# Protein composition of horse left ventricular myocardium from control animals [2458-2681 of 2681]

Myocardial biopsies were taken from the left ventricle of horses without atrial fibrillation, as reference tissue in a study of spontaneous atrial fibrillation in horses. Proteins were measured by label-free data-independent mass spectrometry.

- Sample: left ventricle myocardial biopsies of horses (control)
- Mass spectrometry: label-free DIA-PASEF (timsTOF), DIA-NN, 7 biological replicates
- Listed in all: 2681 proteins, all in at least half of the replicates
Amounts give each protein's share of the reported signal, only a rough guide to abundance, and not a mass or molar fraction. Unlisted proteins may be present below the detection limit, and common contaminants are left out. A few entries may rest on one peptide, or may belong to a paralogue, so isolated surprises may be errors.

2458. LSM12 (LSM12 homolog) [F6YE35]	8.8 ppm
2459. MARK1 (Isoform of A0A3Q2LKQ3, non-specific serine/threonine protein kinase) [A0A3Q2HE29]	8.8 ppm
2460. AGK (Isoform of F7DU11, Acylglycerol kinase) [A0A9L0RT05]	8.8 ppm, seen in 5 of 7
2461. MRPL43 (Large ribosomal subunit protein mL43) [A0A3Q2KUL4]	8.7 ppm, seen in 6 of 7
2462. GGPS1 (Isoform of F6SQ75, Geranylgeranyl diphosphate synthase 1) [A0A9L0R2C0]	8.7 ppm, seen in 4 of 7
2463. FAU (FAU ubiquitin like and ribosomal protein S30 fusion) [A0A9L0SHU9]	8.7 ppm, seen in 4 of 7
2464. UBA5 (Ubiquitin-like modifier-activating enzyme 5) [A0A5F5Q3Z6]	8.6 ppm, seen in 4 of 7
2465. IRF2BP2 (Isoform of F6VPN9, Interferon regulatory factor 2 binding protein 2) [A0A9L0TNK8]	8.6 ppm, seen in 6 of 7
2466. SQSTM1 (Sequestosome 1) [F6WA05]	8.6 ppm, seen in 4 of 7
2467. STARD10 (Isoform of F6TUB9, StAR related lipid transfer domain containing 10) [A0A9L0TNW8]	8.6 ppm, seen in 5 of 7
2468. GNPNAT1 (Isoform of A0A9L0TM16, Glucosamine 6-phosphate N-acetyltransferase) [F7CMI6]	8.6 ppm
2469. ADRM1 (Oxysterol-binding protein) [F7DTG1]	8.6 ppm, seen in 6 of 7
2470. IGF1 (Insulin-like growth factor 1) [P51458]	8.5 ppm, seen in 5 of 7
2471. USP7 (Isoform of A0A3Q2L9U6, Ubiquitin carboxyl-terminal hydrolase 7) [A0A3Q2GWN6]	8.5 ppm, seen in 5 of 7
2472. COBL (Isoform of A0A3Q2LJH2, Cordon-bleu WH2 repeat protein) [A0A3Q2LKH6]	8.5 ppm, seen in 4 of 7
2473. SPPL2A (Isoform of A0A9L0R2I1, Signal peptide peptidase like 2A) [A0A3Q2GU99]	8.5 ppm, seen in 6 of 7
2474. VPS28 (Isoform of A0A9L0RZ38, VPS28 subunit of ESCRT-I) [F6UHG8]	8.5 ppm, seen in 4 of 7
2475. CTNND1 (Catenin delta 1) [A0A3Q2KZ20]	8.5 ppm, seen in 4 of 7
2476. ZBTB49 (Zinc finger and BTB domain containing 49) [A0A3Q2KLU8]	8.4 ppm, seen in 4 of 7
2477. ITPR3 (Isoform of A0A3Q2LBD5, Inositol 1,4,5-trisphosphate receptor) [A0A3Q2HXE0]	8.4 ppm, seen in 6 of 7
2478. MTMR2 (Isoform of F6VTT0, Phosphatidylinositol-3,5-bisphosphate 3-phosphatase) [A0A5F5PM94]	8.4 ppm
2479. MPZ (Myelin protein P0) [Q6WEB5]	8.3 ppm, seen in 4 of 7
2480. FADD (FAS-associated death domain protein) [F6S6C9]	8.3 ppm, seen in 6 of 7
2481. STOML2 (Isoform of A0A9L0SFY1, Stomatin like 2) [A0A3Q2IL45]	8.3 ppm, seen in 6 of 7
2482. CYB5R1 (Cytochrome b5 reductase 1) [A0A9L0RD91]	8.3 ppm, seen in 5 of 7
2483. LOC100049837 (Arylamine N-acetyltransferase 1) [A0A9L0SZU5]	8.3 ppm, seen in 4 of 7
2484. PDCD6 (Programmed cell death 6) [A0A9L0RZ59]	8.2 ppm, seen in 4 of 7
2485. KLHL40 (Kelch like family member 40) [A0A9L0R737]	8.2 ppm, seen in 4 of 7
2486. TECRL (Isoform of F6Z3H5, Trans-2,3-enoyl-CoA reductase like) [A0A3Q2HU48]	8.2 ppm, seen in 5 of 7
2487. CXADR (CXADR Ig-like cell adhesion molecule) [A0A9L0RG90]	8.2 ppm, seen in 6 of 7
2488. NFKB1 (Isoform of F6TME6, Nuclear factor NF-kappa-B p105 subunit) [A0A3Q2HC64]	8 ppm, seen in 4 of 7
2489. ADD3 (Isoform of A0A9L0T0N0, Adducin 3) [F7CCE0]	8 ppm, seen in 5 of 7
2490. G3BP2 (Isoform of A0A9L0TGG6, G3BP stress granule assembly factor 2) [A0A3Q2H284]	7.9 ppm, seen in 5 of 7
2491. RPS15 (Isoform of A0A5F5PKB4, Uncharacterized protein) [A0A9L0S7J1]	7.9 ppm, seen in 6 of 7
2492. PRRC1 (Proline rich coiled-coil 1) [A0A9L0SC92]	7.9 ppm, seen in 4 of 7
2493. NMT1 (N-myristoyltransferase 1) [A0A9L0RAA8]	7.9 ppm, seen in 5 of 7
2494. NDUFAF7 (NADH:ubiquinone oxidoreductase complex assembly factor 7) [A0A9L0RIR1]	7.9 ppm, seen in 4 of 7
2495. DIP2C (Isoform of A0A5F5PPC2, Disco interacting C) [A0A3Q2HFI3]	7.8 ppm, seen in 4 of 7
2496. SEC11A (Isoform of F6TG43, Signal peptidase complex catalytic subunit SEC11) [A0A3Q2I1Y9]	7.8 ppm, seen in 4 of 7
2497. BOD1 (Isoform of F6Y6P9, Biorientation of chromosomes in cell division 1) [A0A5F5PIN0]	7.8 ppm, seen in 5 of 7
2498. LOC111771997 (Small ribosomal subunit protein mS39) [A0A3Q2HBG9]	7.8 ppm, seen in 4 of 7
2499. ARPC5 (Isoform of F7B570, Actin-related protein 2/3 complex subunit 5) [A0A5F5PPW1]	7.8 ppm
2500. DCAF6 (Isoform of A0A3Q2HBZ0, DDB1 and CUL4 associated factor 6) [A0A3Q2HAS5]	7.7 ppm, seen in 5 of 7
2501. HBS1L (Isoform of A0A9L0RHR0, HBS1-like protein) [A0A3Q2GU50]	7.7 ppm, seen in 4 of 7
2502. MVD (Diphosphomevalonate decarboxylase) [F6ZMR1]	7.7 ppm, seen in 5 of 7
2503. PCBP2 (Isoform of A0A3Q2H8C6, K Homology domain-containing protein) [A0A3Q2H024]	7.7 ppm, seen in 4 of 7
2504. MCU (Isoform of A0A9L0TGB2, Calcium uniporter protein) [A0A3Q2LI86]	7.6 ppm, seen in 4 of 7
2505. C8B (Complement C8 beta chain) [A0A3Q2LBD1]	7.6 ppm, seen in 4 of 7
2506. CD151 (Tetraspanin) [F6RLK0]	7.5 ppm, seen in 5 of 7
2507. CNTNAP2 (Uncharacterized protein) [F6T0D2]	7.5 ppm, seen in 5 of 7
2508. NUBPL (Isoform of A0A9L0TPR5, NUBP iron-sulfur cluster assembly factor, mitochondrial) [A0A9L0RD78]	7.5 ppm, seen in 4 of 7
2509. ZRANB2 (Isoform of F7APL8, Zinc finger Ran-binding domain-containing protein 2) [A0A5F5PJF2]	7.5 ppm, seen in 5 of 7
2510. PDGFRB (Isoform of F6Q748, Platelet-derived growth factor receptor beta) [A0A3Q2LML8]	7.5 ppm, seen in 4 of 7
2511. C1QA (Isoform of A0A9L0RPF6, Complement C1q A chain) [A0A9L0RI90]	7.4 ppm, seen in 5 of 7
2512. STAR (Isoform of A0A9L0R3M9, Steroidogenic acute regulatory protein) [A0A9L0RMF6]	7.4 ppm
2513. DNM2 (Isoform of F6UGD6, Dynamin 2) [A0A9L0RBF3]	7.4 ppm, seen in 5 of 7
2514. SNRNP200 (U5 small nuclear ribonucleoprotein 200 kDa helicase) [F7E0H9]	7.4 ppm, seen in 5 of 7
2515. PRNP (Major prion protein) [A0A3Q2HBS4]	7.4 ppm, seen in 4 of 7
2516. ITGA1 (Integrin subunit alpha 1) [A0A3Q2HMM5]	7.3 ppm, seen in 4 of 7
2517. ITGA6 (Isoform of A0A9L0SUH9, Integrin subunit alpha 6) [A0A5F5PUR0]	7.3 ppm, seen in 5 of 7
2518. GORASP2 (Isoform of F7BBI4, Golgi reassembly stacking protein 2) [A0A9L0TL92]	7.3 ppm, seen in 5 of 7
2519. FYTTD1 (Isoform of A0A9L0SPW5, UAP56-interacting factor) [F7B5A3]	7.3 ppm, seen in 4 of 7
2520. AP2S1 (Isoform of F6W1S9, AP complex subunit sigma) [A0A5F5PTE4]	7.2 ppm, seen in 4 of 7
2521. LOC100059994 (Isoform of A0A5F5PI45, Ig-like domain-containing protein) [A0A3Q2HTG9]	7.2 ppm, seen in 4 of 7
2522. ARG1 (Arginase 1) [A0A9L0T6I4]	7.2 ppm, seen in 6 of 7
2523. DHODH (Dihydroorotate dehydrogenase (quinone), mitochondrial) [F7C5A0]	7.2 ppm, seen in 4 of 7
2524. CLIC2 (Chloride intracellular channel 2) [F6UF33]	7.2 ppm, seen in 5 of 7
2525. SNRPE (Isoform of A0A9L0TD65, Small nuclear ribonucleoprotein E) [A0A3Q2I5S5]	7.1 ppm
2526. GHITM (Isoform of K9K4F5, Growth hormone inducible transmembrane protein) [F6Z8I4]	7.1 ppm, seen in 4 of 7
2527. UBL4A (Ubiquitin-like protein 4A) [F7AGG0]	7.1 ppm, seen in 6 of 7
2528. PPM1K (Isoform of F6Q474, Protein phosphatase, Mg2+/Mn2+ dependent 1K) [A0A3Q2H6G2]	7 ppm, seen in 6 of 7
2529. F13B (Coagulation factor XIII B chain) [A0A9L0S2P1]	7 ppm, seen in 5 of 7
2530. OXNAD1 (Isoform of A0A9L0SSB6, Oxidoreductase NAD binding domain containing 1) [A0A9L0S979]	6.9 ppm, seen in 4 of 7
2531. NMRAL1 (Isoform of A0A9L0TSD8, NmrA like redox sensor 1) [A0A9L0S854]	6.9 ppm, seen in 5 of 7
2532. C5H1orf21 (Isoform of A0A9L0RUV2, Chromosome 5 C1orf21 homolog) [A0A9L0S075]	6.9 ppm, seen in 4 of 7
2533. RPLP0 (60S acidic ribosomal protein P0) [F6TTP1]	6.8 ppm, seen in 5 of 7
2534. DCTPP1 (dCTP pyrophosphatase 1) [A0A9L0R497]	6.8 ppm, seen in 6 of 7
2535. ERAP2 (Isoform of F6RHC5, Aminopeptidase) [A0A5F5Q0F8]	6.8 ppm, seen in 4 of 7
2536. TMEM38A (Isoform of A0A5F5PSA8, Transmembrane protein 38A) [F6RXY9]	6.8 ppm, seen in 5 of 7
2537. PAK2 (Isoform of F6W0E0, P21 (RAC1) activated kinase 2) [A0A9L0RZR6]	6.7 ppm, seen in 4 of 7
2538. MMRN2 (Isoform of F6SH74, Multimerin 2) [A0A3Q2LDR3]	6.7 ppm, seen in 4 of 7
2539. C13H16orf91 (Uncharacterized protein) [A0A9L0RA56]	6.7 ppm, seen in 4 of 7
2540. AP2A1 (AP-2 complex subunit alpha) [F7DH20]	6.7 ppm, seen in 4 of 7
2541. SPTA1 (Spectrin alpha, erythrocytic 1) [F6ZK25]	6.6 ppm, seen in 4 of 7
2542. PRPF4 (Isoform of F7CKR6, Pre-mRNA processing factor 4) [A0A3Q2HR67]	6.6 ppm, seen in 4 of 7
2543. CPN2 (Carboxypeptidase N subunit 2) [A0A9L0SFU2]	6.6 ppm, seen in 4 of 7
2544. ZER1 (Isoform of F6V9U8, Zyg-11 related cell cycle regulator) [A0A3Q2HJU9]	6.5 ppm, seen in 6 of 7
2545. PLEK (Isoform of A0A9L0T257, Pleckstrin) [A0A3Q2HKV6]	6.5 ppm, seen in 5 of 7
2546. AAK1 (Isoform of F7B0G7, AP2 associated kinase 1) [A0A3Q2GRS4]	6.5 ppm, seen in 5 of 7
2547. EFHC2 (Isoform of A0A3Q2IC36, EF-hand domain containing 2) [F6YL97]	6.5 ppm, seen in 5 of 7
2548. LAMTOR1 (Isoform of A0A5F5PJF4, Ragulator complex protein LAMTOR1) [A0A3Q2GWU2]	6.4 ppm, seen in 6 of 7
2549. ERH (Isoform of A0A9L0R477, ERH mRNA splicing and mitosis factor) [A0A9L0ST69]	6.4 ppm, seen in 5 of 7
2550. SAE1 (Isoform of A0A3Q2HCA3, SUMO1 activating enzyme subunit 1) [A0A9L0T0T6]	6.4 ppm, seen in 6 of 7
2551. NUBP2 (Cytosolic Fe-S cluster assembly factor NUBP2) [F6RMK9]	6.4 ppm, seen in 4 of 7
2552. SNX27 (Sorting nexin 27) [A0A3Q2HLB7]	6.4 ppm, seen in 5 of 7
2553. MTRF1 (Isoform of A0A9L0TGT6, Mitochondrial translation release factor 1) [A0A3Q2HDB3]	6.4 ppm, seen in 6 of 7
2554. TTC1 (Isoform of F7E2T3, Tetratricopeptide repeat domain 1) [A0A3Q2HGC3]	6.3 ppm, seen in 5 of 7
2555. CDNF (Isoform of A0A9L0T130, Cerebral dopamine neurotrophic factor) [A0A3Q2HST8]	6.3 ppm, seen in 5 of 7
2556. PCOLCE (Procollagen C-endopeptidase enhancer) [F6WZ69]	6.3 ppm, seen in 4 of 7
2557. LNPEP (Isoform of A0A9L0TDM5, Leucyl and cystinyl aminopeptidase) [A0A3Q2ICE5]	6.2 ppm, seen in 4 of 7
2558. LOC100053137 (Tricarboxylate transport protein, mitochondrial) [A0A9L0R1I7]	6.2 ppm, seen in 5 of 7
2559. SPARC (Isoform of F7APH4, SPARC) [A0A3Q2H253]	6.2 ppm, seen in 4 of 7
2560. FXR1 (Isoform of A0A3Q2GTD4, RNA-binding protein FXR1) [A0A3Q2GSI8]	6.1 ppm, seen in 5 of 7
2561. CISD3 (CDGSH iron sulfur domain 3) [F6U310]	6.1 ppm, seen in 4 of 7
2562. FLG2 (Filaggrin 2) [A0A3Q2GT41]	6.1 ppm, seen in 5 of 7
2563. USP14 (Isoform of A0A5F5PED6, Ubiquitin carboxyl-terminal hydrolase 14) [A0A3Q2HZB2]	6.1 ppm, seen in 4 of 7
2564. UBE2F (Isoform of A0A5F5Q1T7, Ubiquitin conjugating enzyme E2 F (putative)) [A0A5F5PMY4]	6.1 ppm, seen in 5 of 7
2565. VARS1 (Valine--tRNA ligase) [F6UXK2]	6.1 ppm, seen in 4 of 7
2566. CTNNA1 (Isoform of A0A9L0RRN9, Catenin alpha 1) [A0A9L0RAZ5]	6 ppm, seen in 4 of 7
2567. CSNK1A1 (Isoform of F6SHV6, Casein kinase 1 alpha 1) [A0A3Q2IA95]	5.9 ppm, seen in 4 of 7
2568. INPP5A (Isoform of A0A3Q2KRB1, inositol-polyphosphate 5-phosphatase) [A0A3Q2HPX8]	5.8 ppm, seen in 6 of 7
2569. DUT (Deoxyuridine 5'-triphosphate nucleotidohydrolase) [A0A3Q2H2S3]	5.8 ppm, seen in 4 of 7
2570. S100A16 (Protein S100) [F7C5Z7]	5.8 ppm, seen in 5 of 7
2571. M6PR (Isoform of F6XLB9, Mannose-6-phosphate receptor, cation dependent) [A0A3Q2IED8]	5.8 ppm, seen in 4 of 7
2572. MTMR6 (Isoform of F7CWR6, phosphatidylinositol-3-phosphatase) [A0A3Q2I7Q4]	5.7 ppm, seen in 4 of 7
2573. TRIM55 (Isoform of F7DTC7, Tripartite motif containing 55) [A0A3Q2I259]	5.7 ppm, seen in 4 of 7
2574. TXLNB (Taxilin beta) [H9GZV8]	5.7 ppm, seen in 4 of 7
2575. IMPACT (Protein IMPACT) [F7CJV0]	5.6 ppm, seen in 6 of 7
2576. LOC100073089 (SMB domain-containing protein) [F7CG05]	5.6 ppm, seen in 5 of 7
2577. POLR2B (DNA-directed RNA polymerase subunit beta) [F6ZLV2]	5.6 ppm, seen in 6 of 7
2578. DNAJC28 (Isoform of F7DY24, DnaJ heat shock protein family (Hsp40) member C28) [A0A9L0R4A3]	5.5 ppm, seen in 4 of 7
2579. RPL32 (Uncharacterized protein) [A0A9L0SPZ7]	5.5 ppm, seen in 4 of 7
2580. DOHH (Deoxyhypusine hydroxylase) [F6QI75]	5.5 ppm, seen in 4 of 7
2581. MBLAC2 (Metallo-beta-lactamase domain containing 2) [F6RY70]	5.5 ppm, seen in 6 of 7
2582. CHP1 (Isoform of A0A9L0TR70, Calcineurin like EF-hand protein 1) [A0A9L0T040]	5.4 ppm, seen in 6 of 7
2583. APMAP (Isoform of F7CSZ7, Adipocyte plasma membrane-associated protein) [A0A5F5Q346]	5.4 ppm, seen in 4 of 7
2584. COPA (Coatomer subunit alpha) [A0A3Q2HWW0]	5.3 ppm, seen in 4 of 7
2585. SLC12A7 (Solute carrier family 12 member 7) [A0A3Q2GUB7]	5.3 ppm, seen in 5 of 7
2586. TRMT5 (tRNA methyltransferase 5) [A0A9L0S840]	5.3 ppm, seen in 5 of 7
2587. DHRS7 (Isoform of F6ZYE1, Dehydrogenase/reductase 7) [A0A9L0S644]	5.2 ppm, seen in 6 of 7
2588. CCDC141 (Isoform of A0A3Q2H3Q9, Coiled-coil domain containing 141) [A0A3Q2GZ29]	5.2 ppm, seen in 4 of 7
2589. ARL1 (ADP ribosylation factor like GTPase 1) [A0A3Q2HKK7]	5.1 ppm, seen in 4 of 7
2590. PAPLN (Isoform of F6VT48, Papilin, proteoglycan like sulfated glycoprotein) [A0A5F5Q294]	5.1 ppm, seen in 6 of 7
2591. NEDD4L (Isoform of F6WJX8, E3 ubiquitin-protein ligase) [A0A5F5PSL3]	5.1 ppm, seen in 6 of 7
2592. LETMD1 (LETM1 domain containing 1) [F7DG69]	5.1 ppm, seen in 4 of 7
2593. C1H15orf61 (Uncharacterized protein) [A0A9L0RG01]	5.1 ppm
2594. CPQ (Isoform of A0A9L0SPE8, Carboxypeptidase Q) [A0A3Q2HC40]	5 ppm, seen in 4 of 7
2595. HDHD3 (Isoform of A0A9L0TCM5, Haloacid dehalogenase like hydrolase domain containing 3) [F6RSI4]	4.9 ppm, seen in 5 of 7
2596. GNAQ (G protein subunit alpha q) [A0A3Q2IAY3]	4.9 ppm, seen in 5 of 7
2597. CRYM (Crystallin mu) [A0A9L0S1H6]	4.9 ppm
2598. OSBP (Oxysterol binding protein) [F6Y6W9]	4.8 ppm, seen in 4 of 7
2599. PTRH2 (Isoform of A0A9L0T7V4, Peptidyl-tRNA hydrolase 2) [A0A9L0S2T4]	4.8 ppm, seen in 4 of 7
2600. DHRS7B (Isoform of A0A9L0SWW1, Dehydrogenase/reductase 7B) [A0A3Q2LBW7]	4.8 ppm, seen in 4 of 7
2601. SLC6A11 (Transporter) [F7D9P1]	4.7 ppm, seen in 4 of 7
2602. C6orf136 (Chromosome 6 open reading frame 136) [F7CCN7]	4.7 ppm, seen in 6 of 7
2603. CETN2 (Centrin 2) [A0A3Q2GW16]	4.6 ppm, seen in 4 of 7
2604. RHOB (Ras homolog family member B) [F6V7X6]	4.6 ppm, seen in 5 of 7
2605. UBQLN2 (Ubiquilin 2) [A0A9L0RF00]	4.6 ppm, seen in 6 of 7
2606. SLC44A2 (Isoform of F7BBA7, Choline transporter-like protein) [A0A5F5PSJ0]	4.5 ppm, seen in 5 of 7
2607. UBR4 (Ubiquitin protein ligase E3 component n-recognin 4) [A0A3Q2GTB7]	4.4 ppm, seen in 4 of 7
2608. RHOT1 (Ras homolog family member T1) [A0A3Q2GSV3]	4.4 ppm, seen in 4 of 7
2609. POGLUT1 (Isoform of A0A9L0TDD4, Protein O-glucosyltransferase 1) [A0A9L0SZ04]	4.4 ppm, seen in 5 of 7
2610. BRCC3 (Isoform of F6YDI4, Lys-63-specific deubiquitinase) [A0A3Q2L329]	4.4 ppm, seen in 5 of 7
2611. U2AF2 (Isoform of A0A9L0S913, U2 small nuclear RNA auxiliary factor 2) [A0A9L0S799]	4.4 ppm, seen in 4 of 7
2612. A0A9L0SEY9 (Small nuclear ribonucleoprotein polypeptide F)	4.4 ppm, seen in 4 of 7
2613. CYRIB (Isoform of A0A9L0SSS2, CYFIP related Rac1 interactor B) [A0A3Q2GX35]	4.3 ppm, seen in 4 of 7
2614. MMP2 (Matrix metallopeptidase 2) [A0A3Q2H348]	4.3 ppm, seen in 4 of 7
2615. CYGB (Isoform of A0A9L0RH43, Cytoglobin) [A0A3Q2I4Y4]	4.3 ppm, seen in 4 of 7
2616. GLIPR2 (GLI pathosis related 2) [A0A9L0RLJ1]	4.3 ppm, seen in 4 of 7
2617. RBM12 (RNA binding motif protein 12) [F6WKN7]	4.3 ppm, seen in 5 of 7
2618. CD81 (Isoform of F6Q9S8, Tetraspanin) [A0A3Q2I0B3]	4.3 ppm, seen in 5 of 7
2619. A0A9L0S3I7 (Interferon induced protein with tetratricopeptide repeats 5)	4.3 ppm, seen in 4 of 7
2620. C24H14orf180 (Chromosome 24 C14orf180 homolog) [F7AYN0]	4.3 ppm, seen in 4 of 7
2621. EMC1 (Isoform of F6U072, ER membrane protein complex subunit 1) [A0A5F5PNY3]	4.3 ppm, seen in 4 of 7
2622. PAK1 (P21 (RAC1) activated kinase 1) [A0A9L0RVD0]	4.2 ppm, seen in 5 of 7
2623. PPP1R14B (Protein phosphatase 1 regulatory subunit 14) [F6Q2M3]	4.2 ppm, seen in 4 of 7
2624. RPL37A (Isoform of A0A9L0S029, 60S ribosomal protein L37a) [A0A3Q2HSG5]	4.2 ppm, seen in 4 of 7
2625. IGF2R (Isoform of F6VWA8, Insulin like growth factor 2 receptor) [A0A3Q2HP57]	4.2 ppm, seen in 4 of 7
2626. PRKN (Isoform of A0A5F5PHB2, E3 ubiquitin-protein ligase parkin) [A0A3Q2H5V8]	4.1 ppm, seen in 4 of 7
2627. PPCDC (Isoform of F7BS93, Phosphopantothenoylcysteine decarboxylase) [A0A9L0TBX9]	4.1 ppm, seen in 4 of 7
2628. APTX (Aprataxin) [A0A3Q2L6G4]	4 ppm, seen in 5 of 7
2629. H1-2 (H1.2 linker histone, cluster member) [A0A9L0RHQ8]	4 ppm, seen in 4 of 7
2630. PTPRG (Isoform of A0A9L0TH63, protein-tyrosine-phosphatase) [A0A5F5PZL7]	4 ppm, seen in 6 of 7
2631. PALLD (Isoform of A0A3Q2HKA8, Palladin, cytoskeletal associated protein) [A0A3Q2HAV5]	4 ppm, seen in 4 of 7
2632. AKT2 (Isoform of A0A5F5PYR8, AKT serine/threonine kinase 2) [A0A9L0RC99]	4 ppm, seen in 4 of 7
2633. NEXN (Isoform of A0A9L0RI93, Nexilin F-actin binding protein) [A0A3Q2GWR9]	4 ppm, seen in 5 of 7
2634. EPHX1 (Isoform of A0A9L0TSG4, Epoxide hydrolase 1) [A0A5F5PK71]	3.9 ppm, seen in 5 of 7
2635. TCEA1 (Transcription elongation factor A1) [A0A9L0S200]	3.9 ppm
2636. BZW2 (Basic leucine zipper and W2 domains 2) [A0A3Q2HTZ8]	3.9 ppm, seen in 4 of 7
2637. LOC100051754 (Prothymosin alpha) [A0A3Q2H613]	3.9 ppm
2638. ALKBH7 (AlkB homolog 7) [A0A3Q2GXQ4]	3.9 ppm, seen in 4 of 7
2639. GID4 (GID complex subunit 4 homolog) [A0A9L0S2I7]	3.8 ppm, seen in 4 of 7
2640. SIKE1 (Isoform of F6VMX0, Suppressor of IKBKE 1) [A0A9L0TRM8]	3.8 ppm, seen in 4 of 7
2641. COL3A1 (Isoform of A0A9L0T3T3, Collagen type III alpha 1 chain) [A0A9L0RHE1]	3.7 ppm, seen in 5 of 7
2642. CCDC127 (Isoform of A0A9L0SU81, Coiled-coil domain containing 127) [A0A9L0QZN0]	3.7 ppm, seen in 5 of 7
2643. ACACB (Isoform of F6WVE9, Acetyl-CoA carboxylase beta) [A0A9L0S0W2]	3.7 ppm, seen in 4 of 7
2644. RRBP1 (Isoform of F7D6P8, Ribosome binding protein 1) [A0A3Q2HNK9]	3.6 ppm, seen in 5 of 7
2645. CMPK2 (Cytidine/uridine monophosphate kinase 2) [F6PQ62]	3.5 ppm, seen in 4 of 7
2646. VPS37C (VPS37C subunit of ESCRT-I) [A0A5F5PY05]	3.5 ppm, seen in 4 of 7
2647. PRKRA (Protein activator of interferon induced protein kinase EIF2AK2) [F6YKN4]	3.4 ppm, seen in 5 of 7
2648. PRPF8 (Pre-mRNA processing factor 8) [F6RNK0]	3.4 ppm, seen in 5 of 7
2649. CROT (Isoform of A0A9L0TJ12, Carnitine O-octanoyltransferase) [A0A3Q2I3R7]	3.2 ppm, seen in 5 of 7
2650. LOC100060815 (Isoform of A0A5F5PIA9, Sushi domain-containing protein) [A0A5F5PVI7]	3.2 ppm, seen in 4 of 7
2651. ADPRM (Isoform of A0A9L0RMT1, ADP-ribose/CDP-alcohol diphosphatase, manganese dependent) [A0A3Q2L9I4]	3.2 ppm, seen in 4 of 7
2652. CASTOR1 (Isoform of A0A9L0SDL0, Cytosolic arginine sensor for mTORC1 subunit 1) [A0A3Q2HW39]	3.2 ppm, seen in 4 of 7
2653. A0A9L0QYU6 (Ig-like domain-containing protein)	3.2 ppm, seen in 4 of 7
2654. EIF4G1 (Isoform of F6QYF7, Eukaryotic translation initiation factor 4 gamma 1) [A0A3Q2GV76]	3.1 ppm, seen in 4 of 7
2655. HTRA1 (HtrA serine peptidase 1) [A0A3Q2H9Q8]	3 ppm, seen in 5 of 7
2656. OXSR1 (Isoform of A0A9L0T0B6, Oxidative stress responsive kinase 1) [A0A9L0RLV2]	3 ppm, seen in 4 of 7
2657. LAGE3 (L antigen family member 3) [A0A3Q2HA32]	2.9 ppm, seen in 5 of 7
2658. TBRG4 (Isoform of A0A9L0SQT2, Transforming growth factor beta regulator 4) [A0A9L0RSZ0]	2.9 ppm, seen in 5 of 7
2659. LOC100630543 (Metallothionein) [A0A3Q2H2U4]	2.8 ppm, seen in 4 of 7
2660. ENDOG (Endonuclease) [F6Z656]	2.7 ppm, seen in 6 of 7
2661. DCTN4 (Dynactin subunit 4) [A0A3Q2I1R5]	2.6 ppm, seen in 4 of 7
2662. AMPD3 (Isoform of A0A9L0RYP3, Adenosine monophosphate deaminase 3) [A0A9L0R8L6]	2.5 ppm, seen in 4 of 7
2663. PLAA (Isoform of F7CG24, Phospholipase A2 activating protein) [A0A9L0RA27]	2.5 ppm, seen in 4 of 7
2664. SCFD1 (Isoform of A0A9L0SZ30, Sec1 family domain containing 1) [A0A9L0S1I6]	2.4 ppm, seen in 4 of 7
2665. LMO7 (Isoform of A0A3Q2H949, LIM domain 7) [A0A3Q2GXZ8]	2.3 ppm, seen in 4 of 7
2666. ABRACL (Costars family protein ABRACL) [A0A3Q2KWQ4]	2.3 ppm, seen in 4 of 7
2667. PLCL1 (Isoform of A0A5F5PQU1, Phosphoinositide phospholipase C) [A0A3Q2I116]	2.2 ppm, seen in 4 of 7
2668. GAP43 (Isoform of A0A5F5PTB2, Neuromodulin) [A0A3Q2H0U3]	2.2 ppm, seen in 4 of 7
2669. HMGN1 (Uncharacterized protein) [A0A9L0S4V0]	2.2 ppm, seen in 5 of 7
2670. TPRKB (Isoform of A0A9L0TC47, TP53RK binding protein) [F7DJK5]	2.2 ppm, seen in 4 of 7
2671. s100A7 (Protein S100-A7) [Q14ST5]	2.1 ppm, seen in 5 of 7
2672. API5 (Isoform of A0A5F5PLI6, Apoptosis inhibitor 5) [A0A3Q2I292]	2.1 ppm, seen in 4 of 7
2673. PXDN (Isoform of A0A9L0TF86, Peroxidasin) [A0A3Q2HNE1]	2 ppm, seen in 4 of 7
2674. CNN2 (Isoform of A0A3Q2HEE5, Calponin) [A0A3Q2GW77]	1.8 ppm, seen in 5 of 7
2675. PEX19 (Isoform of A0A9L0S5E0, Peroxisomal biogenesis factor 19) [A0A5F5PWG0]	1.6 ppm, seen in 4 of 7
2676. EIF3M (Isoform of F6UQ25, Eukaryotic translation initiation factor 3 subunit M) [A0A9L0S9F0]	1.6 ppm, seen in 4 of 7
2677. LOC100050480 (Proline dehydrogenase) [A0A9L0RYH2]	1.5 ppm, seen in 5 of 7
2678. CDC123 (Isoform of A0A9L0SZP3, Cell division cycle 123) [A0A3Q2HUW9]	1.4 ppm, seen in 4 of 7
2679. PRMT3 (Isoform of A0A9L0S6F0, Protein arginine methyltransferase 3) [A0A3Q2H2U5]	1.4 ppm, seen in 4 of 7
2680. PPP4C (Isoform of F6X854, Protein phosphatase 4 catalytic subunit) [A0A9L0RMP1]	1.3 ppm, seen in 5 of 7
2681. ZYG11B (Isoform of F7BAX0, Zyg-11 family member B, cell cycle regulator) [A0A3Q2HN54]	0.79 ppm, seen in 4 of 7